Uncharacterized protein At3g06530 (At3g06530) in Arabidopsis thaliana

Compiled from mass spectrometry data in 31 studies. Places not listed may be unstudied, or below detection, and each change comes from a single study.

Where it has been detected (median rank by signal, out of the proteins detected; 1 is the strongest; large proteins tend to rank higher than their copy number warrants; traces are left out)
- phyllosphere (Methylobacterium extorquens with Arabidopsis thaliana)  rank 260 of 2200 (1 study)
- embryo  rank 860 of 1900 (1 study)
- cultured cells  rank 1500 of 5100 (2 studies, 1200 to 1900)
- whole plant  rank 2200 of 5100 (2 studies, 2000 to 2300)
- root  rank 2500 of 6600 (5 studies, 2000 to 4200)
- cell suspension culture  rank 2300 of 4800 (1 study)
- mature pollen  rank 2100 of 3700 (1 study)
- seed  rank 3300 of 7800 (1 study)
- seedling  rank 2800 of 4700 (5 studies, 1600 to 3800)

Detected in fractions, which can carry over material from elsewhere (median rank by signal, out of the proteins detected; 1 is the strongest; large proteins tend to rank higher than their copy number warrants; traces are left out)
- inflorescence, nuclei-enriched extract  rank 170 of 3200 (1 study)
- leaf nuclei, nuclear extract  rank 230 of 1600 (1 study)
- leaf, soluble fraction  rank 190 of 790 (1 study)
- root, plasma membrane  rank 560 of 4800 (1 study)
- cultured cells, clathrin-coated vesicles  rank 810 of 3400 (1 study)

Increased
- phosphate vs phosphate-starved — Arabidopsis thaliana suspension cell cultures — 3.5-fold (n=4)
- phosphite vs phosphate-starved — Arabidopsis thaliana suspension cell cultures — 2.8-fold (n=4)
- imbibed (48 h) vs freshly harvested seeds, polysomal fraction — seeds of Arabidopsis thaliana accession Col-0 — 8-fold (n=3)
- imbibed (48 h) vs after-ripened seeds, monosomal fraction — seeds of Arabidopsis thaliana accession Cvi-0 — 6.8-fold (n=3)
- 48 h phosphate resupply vs continued phosphate starvation — shoots of Arabidopsis thaliana seedlings — 3.2-fold (n=4)
- proUBQ10::sfGFP-MfnG (OMY-producing) vs wild type — shoots of 14-day-old Arabidopsis thaliana seedlings grown on MS Gelzan plates — 1.9-fold (n=3)

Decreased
- Cvi-0 vs Col-0, imbibed seeds, polysomal fraction — seeds of Arabidopsis thaliana accession Cvi-0 vs seeds of Arabidopsis thaliana accession Col-0 — 3.8-fold (n=3)
- light-grown vs dark-grown — Arabidopsis thaliana cell suspension cultures — 1.8-fold (n=4)
- nitrogen starvation vs control with nitrogen — Arabidopsis thaliana Col-0 plants — 2.5-fold (n=4)
- nitrogen starvation vs control with nitrogen, in atg5 knockout — Arabidopsis thaliana plants — 3-fold (n=4)
- nitrogen starvation vs control with nitrogen, in atg7 knockout — Arabidopsis thaliana plants — 3.2-fold (n=4)
- nitrogen starvation vs control with nitrogen, in atg8 nine-gene mutant — Arabidopsis thaliana plants — 3-fold (n=4)

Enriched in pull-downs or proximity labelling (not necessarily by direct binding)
- SPL-GFP anti-GFP pull-down vs input — anti-GFP pull-downs from nuclear extracts of induced inflorescences of Arabidopsis thaliana pSPL:SPL-GFP pAP1:AP1-GR ap1 cal plants at 9 days after induction vs nuclear extracts of induced inflorescences of Arabidopsis thaliana pSPL:SPL-GFP pAP1:AP1-GR ap1 cal plants at 9 days after induction — 3.9-fold (n=4)
- FUL-GFP pull-down vs control anti-GFP IP without FUL-GFP — anti-GFP immunoprecipitates from nuclei of inflorescence meristems of Arabidopsis thaliana 35S:AP1-GR ap1 cal plants — quantified only in IM FUL-GFP IP (n=2)
- FUL-GFP pull-down vs control anti-GFP IP without FUL-GFP — anti-GFP immunoprecipitates from nuclei of stage 12-16 pistils of Arabidopsis thaliana — quantified only in Pistil FUL-GFP IP (n=3)
- VRN1-FLAG line #37 IP vs IP in wild type without the transgene — anti-FLAG immunoprecipitates from crosslinked nuclei of Arabidopsis thaliana seedlings — 5.3-fold (n=2)
- AHA-labelled click enrichment vs no-AHA control — click-enriched newly synthesized proteins from Arabidopsis thaliana seedlings — quantified only in AHA unstressed (n=4)
- CHR4 pull-down vs YFP alone — GFP-trap pull-downs from nuclei of Arabidopsis thaliana shoot tissue — 3.2-fold (n=3)

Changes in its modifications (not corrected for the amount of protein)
- K851 ubiquitination (K-ε-GG) (Q9C8Z4): dexamethasone (10 µM, 6 h, VND7 induction) vs mock, in VND7-VP16-GR line — 10-day-old Arabidopsis thaliana seedlings — 1.9-fold higher (n=4)